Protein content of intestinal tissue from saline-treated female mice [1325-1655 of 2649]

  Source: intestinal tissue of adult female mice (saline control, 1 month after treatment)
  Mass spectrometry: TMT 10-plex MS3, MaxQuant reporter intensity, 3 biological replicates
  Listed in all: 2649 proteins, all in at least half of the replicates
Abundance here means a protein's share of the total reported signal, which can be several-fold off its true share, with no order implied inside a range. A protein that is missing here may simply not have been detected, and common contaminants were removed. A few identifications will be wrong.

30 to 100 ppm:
  Aamp
  Abcb1a
  Abcg8
  Abhd4
  Abhd6
  Acaa1a/Acaa1b
  Acat2
  Acot13
  Acp2
  Acyp2
  Adpgk
  Adss2
  Agmat
  Agpat1
  Ahsg
  Aldh3b1
  Aldoc
  Ambp
  Anp32a
  Ap1m2
  Ap2a1
  Ap2s1
  Apaf1
  Arfgap3
  Arsb
  As3mt
  Atp5po
  Atp6v0d1
  Atp8a1
  Atp8b1
  Bag6
  Birc6
  Bst1
  Bzw1
  Ca4
  Cacna2d1
  Cand1
  Cant1
  Carnmt1
  Cask
  Ccar1
  Ccdc25
  Ccs
  Cct3
  Cd200
  Cd34
  Cd38
  Cd48
  Cd9
  Cdcp1
  Cert1
  Ces1e
  Chd4
  Chordc1
  Ckap4
  Clps
  Clta
  Clybl
  Cmas
  Cnbp
  Cnn1
  Col18a1
  Cox7a1
  Csad
  Cspg4
  Ctsl
  Cutc
  Cyp2j6
  Cyp51a1
  Defa29
  Dgat1
  Dkc1
  Dpp7
  Dtd2
  Dynll1
  Dynll2
  Dysf
  Ecpas
  Efnb1
  Eif2a
  Eif3e
  Eif3l
  Eif4a2
  Elob
  Emc10
  Emilin1
  Enpp1
  Eps15l1
  Eps8l3
  Erbb3
  Ero1b
  Esyt2
  Fabp3
  Fam162a
  Fam234a
  Fbln1
  Fcgrt
  Fcho2
  Fdps
  Fdx1
  Fermt2
  Flii
  Fnbp1
  Fndc3a
  Fnta
  Fuca1
  G6pdx/G6pd2
  Gabarapl2/Gabarap/Gabarapl1
  Gcn1
  Gcsh
  Ghitm
  Gla
  Gm19410
  Gmps
  Gnpda2
  Golga4
  Gstk1
  Gstm4
  Gstm6
  H1-0
  Hacd3
  Hccs
  Hdhd3
  Hdlbp
  Hibadh
  Hibch
  Hip1r
  Hnrnpll
  Hsd11b1
  Hsd17b10
  Hsd17b12
  Hspa1a/Hspa1b
  Hspa2
  Iah1
  Ighv1-76
  Ighv4-1
  Immt
  Isg15
  Itga5
  Itga7
  Itgb3
  Itih1
  Itln1/Itln1b
  Iyd
  Jup
  Kdm1a
  Khdrbs1/Khdrbs2
  Lancl2
  Lasp1
  Letm1
  Lipa
  Lyve1
  Man1b1
  Man2b2
  Man2c1
  Map2k1
  Mcm3
  Mcu
  Mgat2
  Mgat4a
  Mia2
  Mien1
  Mif
  Mob4
  Mpc2
  Mpp1
  Msn
  Mtrex
  Mydgf
  Myo15b
  Naglu
  Nars1
  Nceh1
  Ndufa6
  Ndufa8
  Ndufab1
  Ndufb3
  Ndufs1
  Ndufs7
  Nedd4
  Nipsnap2
  Nme1
  Nme3
  Npl
  Nsfl1c
  Nt5e
  Numa1
  Nup214
  Oplah
  Osbpl6
  Oxsm
  Ig lambda-1 chain C region (P01843)
  Parp1
  Parp4
  Pck1
  Pcyox1
  Pdcd10
  Pdcd6
  Pdcd6ip
  Pfas
  Plbd2
  Plek
  Plpbp
  Plpp2
  Plscr1
  Pmm2
  Pnpo
  Polr2g
  Pon2
  Ppa2
  Ppp1cc
  Ppp2r5d
  Ppwd1
  Prkar2a
  Prkg2
  Prpf40a
  Prxl2b
  Psat1
  Psmc1
  Psmd3
  Pter
  Ptgis
  Ptgs1
  Ptprf
  Pts
  Purb
  Pwp1
  Pycard
  Qars1
  Rab22a
  Rab25
  Rangap1
  Raver1
  Rdh11
  Rdh16f1
  Reg4
  Rhot1
  Rock1
  Rock2
  Rpe
  Rpl10/Rpl10l
  Rpl17
  Rpl23a
  Rpl24
  Rpl26
  Rpl30
  Rpl31
  Rpl4
  Rplp2
  Rps21
  Rps23
  Rps7
  Rras
  Rtn4ip1
  S100a11
  Sel1l
  Serpinb6b
  Serping1
  Sf3b2
  Sf3b5
  Sfxn1
  Shmt2
  Slc16a10
  Slc25a12
  Slc43a2
  Slc44a1
  Slc67a1
  Slc7a8
  Slmap
  Smchd1
  Smyd5
  Snrnp40
  Snx1
  Snx9
  Spcs3
  Spr
  Srm
  Srpra
  Ssbp1
  Stard4
  Stard5
  Stip1
  Strn4
  Sult1c2
  Sult2b1
  Suox
  Supt5h
  Svil
  Tapbp
  Tardbp
  Tars2
  Tcn2
  Tdp2
  Tjp1
  Tjp2
  Tln2
  Tm9sf2
  Tm9sf4
  Tmbim6
  Tmem135
  Tmem205
  Tmem43
  Tollip
  Trim31
  Tuba1b
  Tuba4a
  Twf1
  Twf2
  Txn2
  Ube2n
  Ubqln1
  Ubqln2
  Use1
  Usp9x/Usp9y
  Vps26b
  Vps35
  Wars1
  Ykt6
  Ywhab
  Ywhah
  Ywhaq
  Zfp931

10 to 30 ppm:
  Cbx1
  Pfdn1
  Rps20
  Serpina6
  Synm
  Tomm40
  Vps26a
  Vwa8
  Zfy2/Zfy1/Zfx